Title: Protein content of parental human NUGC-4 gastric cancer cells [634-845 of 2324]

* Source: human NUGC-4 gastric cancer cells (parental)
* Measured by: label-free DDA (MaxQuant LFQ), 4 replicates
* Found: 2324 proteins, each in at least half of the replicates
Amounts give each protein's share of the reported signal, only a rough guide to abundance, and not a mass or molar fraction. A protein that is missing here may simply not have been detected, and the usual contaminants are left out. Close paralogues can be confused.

rank,gene,accession,protein_name,amount (%),detected_in
634,ECH1,Q13011,"Delta(3,5)-Delta(2,4)-dienoyl-CoA isomerase, mitochondrial",0.025,4/4
635,HNRNPA1/HNRNPA1L2/HNRNPA1L3,P09651,Heterogeneous nuclear ribonucleoprotein A1,0.025,4/4
636,STXBP2,Q15833,Syntaxin-binding protein 2,0.025,4/4
637,ARPC4,P59998,Actin-related protein 2/3 complex subunit 4,0.025,4/4
638,PRDX4,Q13162,Peroxiredoxin-4,0.025,4/4
639,RTN3,O95197,Reticulon-3,0.025,4/4
640,VARS1,P26640,Valine--tRNA ligase,0.025,4/4
641,NDUFA6,P56556,NADH dehydrogenase [ubiquinone] 1 alpha subcomplex subunit 6,0.024,4/4
642,FKBP4,Q02790,Peptidyl-prolyl cis-trans isomerase FKBP4,0.024,4/4
643,ARPC1B,O15143,Actin-related protein 2/3 complex subunit 1B,0.024,4/4
644,ARHGAP1,Q07960,Rho GTPase-activating protein 1,0.024,4/4
645,NFXL1,Q6ZNB6,NF-X1-type zinc finger protein NFXL1,0.024,4/4
646,EBP,Q15125,"3-beta-hydroxysteroid-Delta(8),Delta(7)-isomerase",0.024,4/4
647,EIF2S1,P05198,Eukaryotic translation initiation factor 2 subunit 1,0.024,4/4
648,DNAJC13,O75165,DnaJ homolog subfamily C member 13,0.024,4/4
649,FIS1,Q9Y3D6,Mitochondrial fission 1 protein,0.024,4/4
650,TNKS1BP1,Q9C0C2,182 kDa tankyrase-1-binding protein,0.024,4/4
651,A2ML1,A8K2U0,Alpha-2-macroglobulin-like protein 1,0.024,4/4
652,RPS23,P62266,Small ribosomal subunit protein uS12,0.024,4/4
653,TMSB10,P63313,Thymosin beta-10,0.024,4/4
654,RPL37A,P61513,Large ribosomal subunit protein eL43,0.024,4/4
655,H3-7,Q5TEC6,Histone H3-7,0.023,4/4
656,TPD52L2,O43399,Tumor protein D54,0.023,4/4
657,PRKCSH,P14314,Glucosidase 2 subunit beta,0.023,4/4
658,RMDN1,Q96DB5,Regulator of microtubule dynamics protein 1,0.023,4/4
659,GDI2,P50395,Rab GDP dissociation inhibitor beta,0.023,4/4
660,LRP1,Q07954,Prolow-density lipoprotein receptor-related protein 1,0.023,4/4
661,LAMP1,P11279,Lysosome-associated membrane glycoprotein 1,0.023,4/4
662,SUCLA2,Q9P2R7,"Succinate--CoA ligase [ADP-forming] subunit beta, mitochondrial",0.023,4/4
663,CEMIP2,Q9UHN6,Cell surface hyaluronidase CEMIP2,0.023,4/4
664,UBE2N,P61088,Ubiquitin-conjugating enzyme E2 N,0.023,4/4
665,RPS27L,Q71UM5,Ribosomal protein eS27-like,0.023,4/4
666,MRPL15,Q9P015,Large ribosomal subunit protein uL15m,0.023,4/4
667,NUP210,Q8TEM1,Nuclear pore membrane glycoprotein 210,0.023,4/4
668,FEN1,P39748,Flap endonuclease 1,0.023,4/4
669,DNAJA3,Q96EY1,"DnaJ homolog subfamily A member 3, mitochondrial",0.023,4/4
670,SEPTIN10,Q9P0V9,Septin-10,0.023,4/4
671,NHERF1,O14745,Na(+)/H(+) exchange regulatory cofactor NHE-RF1,0.023,4/4
672,NDUFA5,Q16718,NADH dehydrogenase [ubiquinone] 1 alpha subcomplex subunit 5,0.022,4/4
673,MET,P08581,Hepatocyte growth factor receptor,0.022,4/4
674,CISD1,Q9NZ45,CDGSH iron-sulfur domain-containing protein 1,0.022,4/4
675,EIF3A,Q14152,Eukaryotic translation initiation factor 3 subunit A,0.022,4/4
676,PGD,P52209,"6-phosphogluconate dehydrogenase, decarboxylating",0.022,4/4
677,ALG5,Q9Y673,Dolichyl-phosphate beta-glucosyltransferase,0.022,4/4
678,ATP2C1,P98194,Calcium-transporting ATPase type 2C member 1,0.022,4/4
679,S100A11,P31949,Protein S100-A11,0.022,4/4
680,CISD2,Q8N5K1,CDGSH iron-sulfur domain-containing protein 2,0.022,4/4
681,EIF4G2,P78344,Eukaryotic translation initiation factor 4 gamma 2,0.022,4/4
682,DDX46,A0A0C4DG89,Probable ATP-dependent RNA helicase DDX46,0.022,4/4
683,SRP72,O76094,Signal recognition particle subunit SRP72,0.022,4/4
684,LGALS3BP,Q08380,Galectin-3-binding protein,0.022,4/4
685,INF2,Q27J81,Inverted formin-2,0.022,4/4
686,ARPC2,O15144,Actin-related protein 2/3 complex subunit 2,0.022,4/4
687,TM9SF2,Q99805,Transmembrane 9 superfamily member 2,0.022,4/4
688,PEX16,Q9Y5Y5,Peroxisomal membrane protein PEX16,0.022,4/4
689,LPCAT3,Q6P1A2,Lysophospholipid acyltransferase 5,0.022,4/4
690,RARS1,P54136,"Arginine--tRNA ligase, cytoplasmic",0.022,4/4
691,CAPZA2,P47755,F-actin-capping protein subunit alpha-2,0.021,4/4
692,COX20,Q5RI15,"Cytochrome c oxidase assembly protein COX20, mitochondrial",0.021,4/4
693,YWHAG,P61981,14-3-3 protein gamma,0.021,4/4
694,EIF1,P41567,Eukaryotic translation initiation factor 1,0.021,4/4
695,IPO5,O00410,Importin-5,0.021,4/4
696,RPS17,P08708,Small ribosomal subunit protein eS17,0.021,4/4
697,ST13/ST13P5/ST13P4,P50502,Hsc70-interacting protein,0.021,4/4
698,IQGAP2,Q13576,Ras GTPase-activating-like protein IQGAP2,0.021,4/4
699,ODR4,Q5SWX8,Protein odr-4 homolog,0.021,4/4
700,PSMD3,O43242,26S proteasome non-ATPase regulatory subunit 3,0.021,4/4
701,PON2,Q15165,Serum paraoxonase/arylesterase 2,0.021,4/4
702,TUBB8,Q3ZCM7,Tubulin beta-8 chain,0.021,4/4
703,EIF4B,P23588,Eukaryotic translation initiation factor 4B,0.021,4/4
704,SLC25A19,Q9HC21,Mitochondrial thiamine pyrophosphate carrier,0.021,4/4
705,SCO1,O75880,"Protein SCO1 homolog, mitochondrial",0.021,4/4
706,HNRNPC,P07910,Heterogeneous nuclear ribonucleoproteins C1/C2,0.021,4/4
707,HK1,P19367,Hexokinase-1,0.021,4/4
708,ABHD12,Q8N2K0,Lysophosphatidylserine lipase ABHD12,0.021,4/4
709,UMPS,P11172,Uridine 5'-monophosphate synthase,0.021,4/4
710,H3BN98,H3BN98,40S ribosomal protein S15a,0.021,4/4
711,MRPS22,P82650,Small ribosomal subunit protein mS22,0.021,4/4
712,CERS2,Q96G23,Ceramide synthase 2,0.021,4/4
713,SEC23A,Q15436,Protein transport protein Sec23A,0.021,4/4
714,POFUT1,Q9H488,GDP-fucose protein O-fucosyltransferase 1,0.021,4/4
715,DECR2,Q9NUI1,"Peroxisomal 2,4-dienoyl-CoA reductase [(3E)-enoyl-CoA-producing]",0.021,4/4
716,EMC3,Q9P0I2,ER membrane protein complex subunit 3,0.02,4/4
717,LNPEP,Q9UIQ6,Leucyl-cystinyl aminopeptidase,0.02,4/4
718,FKBP3,Q00688,Peptidyl-prolyl cis-trans isomerase FKBP3,0.02,4/4
719,MCCC1,Q96RQ3,"Methylcrotonoyl-CoA carboxylase subunit alpha, mitochondrial",0.02,4/4
720,HNRNPM,P52272,Heterogeneous nuclear ribonucleoprotein M,0.02,4/4
721,SLC25A24,Q6NUK1,Mitochondrial adenyl nucleotide antiporter SLC25A24,0.02,4/4
722,FXR1,P51114,RNA-binding protein FXR1,0.02,4/4
723,ABCC3,O15438,ATP-binding cassette sub-family C member 3,0.02,4/4
724,SEC11A,P67812,Signal peptidase complex catalytic subunit SEC11A,0.02,4/4
725,DERL1,Q9BUN8,Derlin-1,0.02,4/4
726,TIMM50,Q3ZCQ8,Mitochondrial import inner membrane translocase subunit TIM50,0.02,4/4
727,EPS8L3,Q8TE67,Epidermal growth factor receptor kinase substrate 8-like protein 3,0.02,4/4
728,FAM136A,Q96C01,Protein FAM136A,0.02,4/4
729,SLC67A1,Q96BI1,Solute carrier family 67 member A1,0.02,4/4
730,MGST2,Q99735,Microsomal glutathione S-transferase 2,0.02,3/4
731,ARFGAP2,Q8N6H7,ADP-ribosylation factor GTPase-activating protein 2,0.02,4/4
732,H1-4,P10412,Histone H1.4,0.02,4/4
733,DARS1,P14868,"Aspartate--tRNA ligase, cytoplasmic",0.02,4/4
734,MYDGF,Q969H8,Myeloid-derived growth factor,0.02,4/4
735,AK4,P27144,"Adenylate kinase 4, mitochondrial",0.02,4/4
736,MIA2,Q96PC5,Melanoma inhibitory activity protein 2,0.019,4/4
737,PPP2R1A,P30153,Serine/threonine-protein phosphatase 2A 65 kDa regulatory subunit A alpha isoform,0.019,4/4
738,ATXN2L,Q8WWM7,Ataxin-2-like protein,0.019,4/4
739,CAD,P27708,Multifunctional protein CAD,0.019,4/4
740,GNA11,P29992,Guanine nucleotide-binding protein subunit alpha-11,0.019,4/4
741,NDUFA2,O43678,NADH dehydrogenase [ubiquinone] 1 alpha subcomplex subunit 2,0.019,4/4
742,GRPEL1,Q9HAV7,"GrpE protein homolog 1, mitochondrial",0.019,4/4
743,FAU,P62861,Ubiquitin-like FUBI-ribosomal protein eS30 fusion protein,0.019,4/4
744,TMEM165,Q9HC07,Putative divalent cation/proton antiporter TMEM165,0.019,4/4
745,ACTA1/ACTC1/ACTG2/…,P68133,"Actin, alpha skeletal muscle",0.019,4/4
746,SNX3,O60493,Sorting nexin-3,0.019,4/4
747,MGST3,O14880,"Glutathione S-transferase 3, mitochondrial",0.019,4/4
748,FLNB,O75369,Filamin-B,0.019,4/4
749,AP1M2,Q9Y6Q5,AP-1 complex subunit mu-2,0.019,4/4
750,PSMD11,O00231,26S proteasome non-ATPase regulatory subunit 11,0.019,4/4
751,EML4,Q9HC35,Echinoderm microtubule-associated protein-like 4,0.019,4/4
752,RPL29,P47914,Large ribosomal subunit protein eL29,0.019,4/4
753,DNAJB1,P25685,DnaJ homolog subfamily B member 1,0.019,4/4
754,ERGIC1,Q969X5,Endoplasmic reticulum-Golgi intermediate compartment protein 1,0.019,4/4
755,SUB1,P53999,Activated RNA polymerase II transcriptional coactivator p15,0.019,4/4
756,RDH10,Q8IZV5,Retinol dehydrogenase 10,0.019,4/4
757,SCD,O00767,Stearoyl-CoA desaturase,0.019,4/4
758,ABCA6,Q8N139,ATP-binding cassette sub-family A member 6,0.019,4/4
759,RAB25,P57735,Ras-related protein Rab-25,0.019,4/4
760,UBA1,P22314,Ubiquitin-like modifier-activating enzyme 1,0.019,4/4
761,NUP214,P35658,Nuclear pore complex protein Nup214,0.018,4/4
762,PSME2,Q9UL46,Proteasome activator complex subunit 2,0.018,4/4
763,CSTB,P04080,Cystatin-B,0.018,4/4
764,TIMP2,P16035,Metalloproteinase inhibitor 2,0.018,3/4
765,GRHPR,Q9UBQ7,Glyoxylate reductase/hydroxypyruvate reductase,0.018,4/4
766,CYB5B,O43169,Cytochrome b5 type B,0.018,4/4
767,RAB18,Q9NP72,Ras-related protein Rab-18,0.018,4/4
768,PARK7,Q99497,Parkinson disease protein 7,0.018,4/4
769,CANT1,Q8WVQ1,Soluble calcium-activated nucleotidase 1,0.018,4/4
770,CLPX,O76031,"ATP-dependent clpX-like chaperone, mitochondrial",0.018,4/4
771,AP1G1,O43747,AP-1 complex subunit gamma-1,0.018,4/4
772,ACADM,P11310,"Medium-chain specific acyl-CoA dehydrogenase, mitochondrial",0.018,4/4
773,ANXA5,P08758,Annexin A5,0.018,4/4
774,SLC6A14,Q9UN76,Sodium- and chloride-dependent neutral and basic amino acid transporter B(0+),0.018,4/4
775,NAPA,P54920,Alpha-soluble NSF attachment protein,0.018,4/4
776,MTX1,Q13505,Metaxin-1,0.018,4/4
777,LASP1,Q14847,LIM and SH3 domain protein 1,0.018,4/4
778,CDK5RAP3,Q96JB5,CDK5 regulatory subunit-associated protein 3,0.018,4/4
779,PICALM,Q13492,Phosphatidylinositol-binding clathrin assembly protein,0.018,4/4
780,LEMD3,Q9Y2U8,Inner nuclear membrane protein Man1,0.018,4/4
781,CD2AP,Q9Y5K6,CD2-associated protein,0.018,4/4
782,FARSA,Q9Y285,Phenylalanine--tRNA ligase alpha subunit,0.018,4/4
783,GNPAT,O15228,Dihydroxyacetone phosphate acyltransferase,0.018,4/4
784,HIBADH,P31937,"3-hydroxyisobutyrate dehydrogenase, mitochondrial",0.018,4/4
785,MACF1,H3BPE1,Microtubule actin crosslinking factor 1,0.018,3/4
786,DNAJA2,O60884,DnaJ homolog subfamily A member 2,0.018,4/4
787,NDUFB1,O75438,NADH dehydrogenase [ubiquinone] 1 beta subcomplex subunit 1,0.018,4/4
788,DDX1,Q92499,ATP-dependent RNA helicase DDX1,0.018,4/4
789,ABHD11,Q8NFV4,sn-1-specific diacylglycerol lipase ABHD11,0.018,4/4
790,DDX5,P17844,Probable ATP-dependent RNA helicase DDX5,0.018,4/4
791,YARS1,P54577,"Tyrosine--tRNA ligase, cytoplasmic",0.017,4/4
792,NDUFS4,O43181,"NADH dehydrogenase [ubiquinone] iron-sulfur protein 4, mitochondrial",0.017,4/4
793,GNAI2,P04899,Guanine nucleotide-binding protein G(i) subunit alpha-2,0.017,4/4
794,TUBB6,Q9BUF5,Tubulin beta-6 chain,0.017,3/4
795,UBAP2L,Q14157,Ubiquitin-associated protein 2-like,0.017,4/4
796,FABP5,Q01469,Fatty acid-binding protein 5,0.017,4/4
797,TIMM13,Q9Y5L4,Mitochondrial import inner membrane translocase subunit Tim13,0.017,4/4
798,CD44,P16070,CD44 antigen,0.017,4/4
799,WDR1,O75083,WD repeat-containing protein 1,0.017,4/4
800,PTBP1,P26599,Polypyrimidine tract-binding protein 1,0.017,4/4
801,MBOAT7,Q96N66,Membrane-bound acylglycerophosphatidylinositol O-acyltransferase MBOAT7,0.017,4/4
802,VCL,P18206,Vinculin,0.017,4/4
803,AK3,Q9UIJ7,"GTP:AMP phosphotransferase AK3, mitochondrial",0.017,4/4
804,BTF3,P20290,Transcription factor BTF3,0.017,4/4
805,YME1L1,Q96TA2,ATP-dependent zinc metalloprotease YME1L1,0.017,4/4
806,SRC,P12931,Proto-oncogene tyrosine-protein kinase Src,0.017,4/4
807,UBXN4,Q92575,UBX domain-containing protein 4,0.017,4/4
808,S100A16,Q96FQ6,Protein S100-A16,0.017,4/4
809,AKAP1,Q92667,"A-kinase anchor protein 1, mitochondrial",0.017,4/4
810,EPHA2,P29317,Ephrin type-A receptor 2,0.017,4/4
811,MIA3,Q5JRA6,Transport and Golgi organization protein 1 homolog,0.017,4/4
812,ACACA,Q13085,Acetyl-CoA carboxylase 1,0.017,4/4
813,ATP6V0A1,Q93050,V-type proton ATPase 116 kDa subunit a 1,0.017,4/4
814,FSCN1,Q16658,Fascin,0.017,4/4
815,CPT2,P23786,"Carnitine O-palmitoyltransferase 2, mitochondrial",0.017,4/4
816,HMGB3,O15347,High mobility group protein B3,0.017,4/4
817,IGFBP3,P17936,Insulin-like growth factor-binding protein 3,0.017,4/4
818,CAPZA1,P52907,F-actin-capping protein subunit alpha-1,0.017,4/4
819,NDUFS6,O75380,"NADH dehydrogenase [ubiquinone] iron-sulfur protein 6, mitochondrial",0.017,4/4
820,ARHGDIA,P52565,Rho GDP-dissociation inhibitor 1,0.017,4/4
821,RPS21,P63220,Small ribosomal subunit protein eS21,0.017,4/4
822,ATP6V1B2,P21281,"V-type proton ATPase subunit B, brain isoform",0.017,4/4
823,ARF6,P62330,ADP-ribosylation factor 6,0.017,4/4
824,UFM1,P61960,Ubiquitin-fold modifier 1,0.017,4/4
825,SEC23B,Q15437,Protein transport protein Sec23B,0.017,4/4
826,VAMP8,Q9BV40,Vesicle-associated membrane protein 8,0.016,4/4
827,PLS3,P13797,Plastin-3,0.016,4/4
828,SEL1L,Q9UBV2,Protein sel-1 homolog 1,0.016,4/4
829,MRPL57,Q9BQC6,Large ribosomal subunit protein mL63,0.016,3/4
830,AP2A1,O95782,AP-2 complex subunit alpha-1,0.016,4/4
831,ESYT2,A0FGR8,Extended synaptotagmin-2,0.016,4/4
832,MAVS,Q7Z434,Mitochondrial antiviral-signaling protein,0.016,4/4
833,AP1B1,Q10567,AP-1 complex subunit beta-1,0.016,4/4
834,TBRG4,Q969Z0,FAST kinase domain-containing protein 4,0.016,4/4
835,TRAM1,Q15629,Translocating chain-associated membrane protein 1,0.016,4/4
836,CKAP5,Q14008,Cytoskeleton-associated protein 5,0.016,4/4
837,ARL1,P40616,ADP-ribosylation factor-like protein 1,0.016,4/4
838,NARS1,O43776,"Asparagine--tRNA ligase, cytoplasmic",0.016,4/4
839,SRSF3,P84103,Serine/arginine-rich splicing factor 3,0.016,4/4
840,SIGMAR1,Q99720,Sigma non-opioid intracellular receptor 1,0.016,4/4
841,SRSF1,Q07955,Serine/arginine-rich splicing factor 1,0.016,4/4
842,HNRNPH1,P31943,Heterogeneous nuclear ribonucleoprotein H,0.016,4/4
843,RAB5A,P20339,Ras-related protein Rab-5A,0.016,4/4
844,AP2M1,Q96CW1,AP-2 complex subunit mu,0.016,4/4
845,BANF1,O75531,Barrier-to-autointegration factor,0.016,4/4